**Mus musculus Iqgap1 (Ras GTPase-activating-like protein IQGAP1) (entries 1 to 202 of 606)**

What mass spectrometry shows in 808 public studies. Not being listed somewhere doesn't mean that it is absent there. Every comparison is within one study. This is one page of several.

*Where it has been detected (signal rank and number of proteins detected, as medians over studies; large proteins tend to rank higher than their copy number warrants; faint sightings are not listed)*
- alveolar macrophages — rank 7 of 4000 (1 study)
- preosteoclasts — rank 12 of 5600 (1 study)
- dendritic cells — rank 5 of 560 (1 study)
- KPK cells — rank 18 of 3700 (1 study)
- peritoneal mast cells — rank 21 of 4700 (1 study)
- alveolar type 2 cells — rank 20 of 3700 (1 study)
- LLC cells — rank 30 of 5500 (1 study)
- KP-1 cells — rank 26 of 3600 (1 study)
- lung neutrophils — rank 28 of 4000 (2 studies, 27 to 28)
- ML-1 cells — rank 39 of 7000 (1 study)
- colon epithelium (Mus musculus with Citrobacter rodentium) — rank 42 of 6300 (1 study)
- spleen B cells — rank 42 of 5900 (2 studies, 37 to 46)
- B cells — rank 42 of 6000 (3 studies, 18 to 53)
- lung fibroblasts — rank 46 of 7100 (1 study)
- dorsal root ganglion macrophages — rank 25 of 1900 (1 study)
- activated B cells — rank 52 of 7800 (2 studies, 13 to 90)
- N9 microglia — rank 47 of 6300 (1 study)
- B16-F10 cells — rank 53 of 7400 (1 study)
- bone marrow pro/pre-B cells — rank 40 of 4200 (1 study)
- pericytes — rank 44 of 5000 (1 study)
- blood basophils — rank 40 of 3700 (1 study)
- MutuDC cells — rank 53 of 6400 (1 study)
- B16 cells — rank 51 of 5600 (1 study)
- hepatocellular carcinoma tumor — rank 25 of 1100 (1 study)
- peritoneal exudate cells — rank 56 of 4700 (1 study)
- blood myeloid cells — rank 63 of 6000 (1 study)
- forebrain — rank 71 of 7600 (1 study)
- bone marrow monocytes — rank 56 of 4100 (1 study)
- lymph node T cells — rank 74 of 7000 (1 study)
- AML cells — rank 68 of 5600 (1 study)
- distal colon — rank 71 of 6000 (1 study)
- MH22a cells — rank 74 of 6300 (1 study)
- colon epithelial cells — rank 66 of 4700 (5 studies, 39 to 260)
- lung tumor — rank 69 of 5000 (2 studies, 62 to 76)
- TtT/GF cells — rank 44 of 2000 (1 study)
- glomeruli — rank 99 of 9700 (1 study)
- skin fibroblasts — rank 79 of 5400 (1 study)
- bone marrow neutrophils — rank 68 of 3700 (4 studies, 34 to 190)
- bone marrow-derived dendritic cells (Mus musculus with Murine coronavirus) — rank 56 of 2600 (1 study)
- J774A.1 macrophages — rank 11 of 98 (1 study)
- bone marrow-derived macrophages — rank 67 of 3600 (13 studies, middle half 19 to 120)
- mesangial cells — rank 71 of 3500 (1 study)
- NCU10K cells — rank 73 of 3600 (1 study)
- fibroblasts — rank 98 of 6400 (2 studies, 34 to 160)
- lineage-negative bone marrow cells — rank 79 of 4000 (1 study)
- macrophages — rank 94 of 5500 (2 studies, 93 to 95)
- RAW264.7 cells — rank 91 of 4900 (5 studies, 53 to 490)
- osteoclasts — rank 78 of 3400 (1 study)
- RAW264.7 cells (Mus musculus with Streptococcus suis) — rank 71 of 2800 (1 study)
- glomerular endothelial cells — rank 86 of 4000 (1 study)
- synovial fluid — rank 63 of 2000 (1 study)
- myeloid-derived suppressor cells — rank 27 of 340 (1 study)
- iKras PDAC cells — rank 100 of 5100 (1 study)
- podocytes — rank 110 of 5500 (2 studies, 74 to 150)
- proximal colon — rank 120 of 5900 (1 study)
- bone marrow-derived dendritic cells — rank 82 of 2900 (2 studies, 57 to 110)
- NIH-3T3 cells — rank 100 of 4300 (9 studies, middle half 83 to 280)
- Th2 cells — rank 140 of 7200 (2 studies, 110 to 160)
- embryo head — rank 140 of 7400 (1 study)
- type II pneumocytes — rank 65 of 1600 (1 study)
- IMG microglial cells — rank 140 of 7700 (2 studies, 140 to 150)
- monocytic MDSCs — rank 74 of 1900 (1 study)
- spinal cord macrophages — rank 160 of 8400 (1 study)
- pulmonary artery smooth muscle cells — rank 83 of 2200 (1 study)
- Hoxb8-derived macrophages — rank 130 of 5100 (2 studies, 100 to 150)
- mast cells — rank 140 of 6600 (1 study)
- cardiac endothelial cells — rank 83 of 2100 (1 study)
- naive CD4+ T cells — rank 110 of 3500 (4 studies, 33 to 170)
- T-cell blasts — rank 120 of 4100 (1 study)
- muscle satellite cells — rank 100 of 2700 (1 study)
- Hoxb8-derived neutrophils — rank 120 of 3900 (1 study)
- T cells — rank 150 of 5100 (4 studies, 100 to 520)
- lung — rank 150 of 5000 (22 studies, middle half 76 to 240)
- hepatoma cells — rank 200 of 8600 (1 study)
- LM3 cells — rank 160 of 5800 (1 study)
- blood progenitor cells — rank 200 of 8300 (1 study)
- diaphragm — rank 170 of 6100 (1 study)
- naive CD8+ T cells — rank 150 of 4700 (2 studies, 110 to 190)
- bEnd.3 cells — rank 160 of 5300 (2 studies, 68 to 260)
- lymph node fibroblastic reticular cells — rank 120 of 2800 (1 study)
- forepaw — rank 140 of 3500 (1 study)
- lung adenocarcinoma cells — rank 170 of 5500 (1 study)
- induced regulatory T cells — rank 140 of 3800 (1 study)
- CD4+ T cells — rank 190 of 6100 (9 studies, middle half 130 to 520)
- cytotoxic T cells — rank 190 of 6600 (5 studies, 160 to 210)
- skin — rank 120 of 2600 (4 studies, 100 to 470)
- E0771 cells — rank 190 of 6000 (1 study)
- gastric epithelial cells — rank 160 of 4400 (1 study)
- retinal progenitor cells — rank 170 of 4700 (1 study)
- spinal cord neural stem cells — rank 190 of 5400 (1 study)
- liver sinusoidal endothelial cells — rank 210 of 6500 (1 study)
- sublingual gland — rank 160 of 3900 (1 study)
- preMegE bone marrow progenitors — rank 180 of 4200 (1 study)
- activated CD4+ T cells — rank 180 of 4600 (2 studies, 110 to 260)
- back skin — rank 160 of 3600 (1 study)
- spleen — rank 210 of 6100 (13 studies, middle half 57 to 320)
- CLU177 cells — rank 180 of 4100 (1 study)
- colon — rank 160 of 3300 (12 studies, middle half 120 to 350)
- cortical astrocytes — rank 170 of 3900 (2 studies, 110 to 240)
- kidney glomerulus — rank 270 of 8800 (1 study)
- intestinal organoids — rank 200 of 4600 (3 studies, 190 to 710)
- Th17 cells — rank 200 of 4600 (2 studies, 180 to 210)
- natural killer cells — rank 200 of 4600 (2 studies, 70 to 320)
- colon (Mus musculus with Citrobacter rodentium) — rank 200 of 4700 (1 study)
- splenic red pulp macrophages — rank 240 of 6400 (1 study)
- cecum — rank 200 of 4200 (1 study)
- bone marrow myeloid cells — rank 52 of 300 (1 study)
- activated splenocytes — rank 220 of 5000 (1 study)
- splenic CD4+ T cells — rank 130 of 1700 (1 study)
- colonic mucus — rank 120 of 1500 (1 study)
- submandibular gland — rank 200 of 3900 (1 study)
- lung tumor-derived cells — rank 140 of 1800 (1 study)
- kidney abscess (Mus musculus with Staphylococcus aureus) — rank 150 of 2100 (1 study)
- lung endothelial cells — rank 99 of 900 (1 study)
- liver-recruited macrophages — rank 220 of 4600 (1 study)
- immortalized macrophages — rank 200 of 3400 (2 studies, 110 to 280)
- marginal zone B cells — rank 230 of 4900 (1 study)
- liver endothelial cells — rank 210 of 4100 (1 study)
- splenic marginal zone B cells — rank 240 of 4900 (1 study)
- ear dermis — rank 150 of 2000 (1 study)
- cornea (Mus musculus with Homo sapiens) — rank 98 of 830 (1 study)
- abscess interface (Mus musculus with Staphylococcus aureus) — rank 160 of 2200 (1 study)
- ileum — rank 140 of 1600 (3 studies, 93 to 400)
- forearm bone — rank 280 of 6400 (1 study)
- intestinal villus — rank 110 of 1000 (1 study)
- Pfa1 embryonic fibroblasts — rank 150 of 1900 (1 study)
- cortical thymic epithelial cells — rank 190 of 2900 (1 study)
- gonadal white adipocytes — rank 310 of 7600 (1 study)
- NSC-34 cells — rank 290 of 6300 (1 study)
- nucleus pulposus — rank 240 of 4300 (1 study)
- tenocytes — rank 300 of 6200 (1 study)
- embryonic fibroblasts — rank 260 of 4800 (26 studies, middle half 110 to 460)
- cultured microglia — rank 320 of 7000 (1 study)
- lacrimal gland — rank 150 of 1500 (1 study)
- Ba/F3 cells — rank 280 of 4900 (3 studies, 180 to 570)
- colon enterocytes — rank 160 of 1500 (1 study)
- back skin dermis — rank 180 of 1900 (1 study)
- pelvis — rank 320 of 6100 (1 study)
- pancreatic epithelial cells — rank 300 of 5400 (1 study)
- immortalized bone marrow-derived macrophages — rank 270 of 4400 (5 studies, 91 to 680)
- γδT17 cells — rank 320 of 6100 (1 study)
- jejunum — rank 280 of 4500 (4 studies, 46 to 770)
- peritoneal macrophages — rank 340 of 6800 (1 study)
- kidney (Mus musculus with Mouse kidney parvovirus) — rank 190 of 2100 (1 study)
- MPC3 cells — rank 210 of 2500 (1 study)
- bone marrow-derived macrophages (Mus musculus with Mycobacterium avium) — rank 200 of 2100 (1 study)
- intestinal crypt (Paneth cell-enriched) — rank 140 of 1000 (1 study)
- brain endothelial cells — rank 240 of 3100 (7 studies, 17 to 440)
- aortic arch — rank 190 of 1900 (2 studies, 21 to 370)
- reprogrammed hepatocytes — rank 270 of 3800 (1 study)
- calvaria — rank 300 of 4600 (1 study)
- pre-B cells — rank 240 of 3000 (2 studies, 220 to 260)
- bone marrow inflammatory monocytes — rank 370 of 6700 (1 study)
- gastruloids — rank 320 of 5000 (1 study)
- CD8+ T cells — rank 360 of 6500 (15 studies, middle half 200 to 530)
- thymus — rank 410 of 7800 (3 studies, 41 to 420)
- preCFU-E bone marrow progenitors — rank 320 of 4400 (1 study)
- bone marrow — rank 250 of 2600 (5 studies, 73 to 430)
- paw skin — rank 410 of 6900 (2 studies, 400 to 410)
- BV-2 cells — rank 380 of 6000 (5 studies, 100 to 450)
- AML12 cells — rank 320 of 4100 (3 studies, 60 to 450)
- skeletal muscle endothelial cells — rank 150 of 810 (1 study)
- pancreatic islets — rank 390 of 5500 (7 studies, 56 to 550)
- C2C12 cells — rank 410 of 6100 (2 studies, 360 to 450)
- sperm — rank 350 of 4200 (3 studies, 210 to 1400)
- colon absorptive progenitor cells — rank 220 of 1600 (1 study)
- intestinal smooth muscle — rank 170 of 960 (1 study)
- kidney medullary cells — rank 360 of 4200 (1 study)
- intestinal crypts — rank 340 of 3800 (2 studies)
- bronchoalveolar lavage fluid — rank 250 of 1900 (2 studies, 84 to 410)
- small cell lung cancer cells — rank 430 of 5700 (1 study)
- intestine — rank 440 of 6000 (4 studies, 240 to 1100)
- large intestine — rank 500 of 7300 (1 study)
- MIN6 cells — rank 440 of 5600 (2 studies, 190 to 700)
- cornea — rank 190 of 1000 (2 studies, 93 to 280)
- primary myoblasts — rank 420 of 5000 (2 studies, 330 to 510)
- heart endothelial cells — rank 170 of 820 (1 study)
- colon tuft cells — rank 180 of 830 (1 study)
- pancreatic cancer cells — rank 530 of 7100 (1 study)
- colon crypt stem cells — rank 250 of 1600 (1 study)
- Pfa1 cells — rank 400 of 4100 (1 study)
- fetal liver HSPCs — rank 390 of 3800 (1 study)
- hematopoietic stem cells — rank 250 of 1500 (3 studies, 85 to 570)
- pancreatic cancer organoids — rank 460 of 5100 (1 study)
- trachea — rank 230 of 1300 (1 study)
- stomach — rank 570 of 7700 (3 studies, 540 to 660)
- calvarial osteoblasts — rank 460 of 4800 (1 study)
- Hoxb8 progenitor cells — rank 450 of 4800 (1 study)
- thoracic aorta — rank 440 of 4400 (2 studies, 350 to 530)
- pluripotent stem cells — rank 570 of 7000 (1 study)
- cecal submucosal edema — rank 310 of 2100 (1 study)
- blastocyst — rank 450 of 4300 (4 studies, 74 to 750)
- Y1 cells — rank 400 of 3400 (1 study)
- tendon — rank 380 of 3000 (2 studies, 130 to 620)
- tear fluid — rank 250 of 1300 (2 studies, 220 to 280)
- aortic root — rank 350 of 2400 (1 study)
- J774A.1 cells — rank 400 of 3200 (2 studies, 210 to 580)
- periodontal ligament — rank 160 of 500 (1 study)
- femur — rank 430 of 3700 (2 studies, 300 to 560)
- germinal vesicle oocytes — rank 440 of 3800 (2 studies)
- epididymal white adipose tissue — rank 500 of 4800 (5 studies, 110 to 1000)
- cochlea — rank 260 of 1300 (1 study)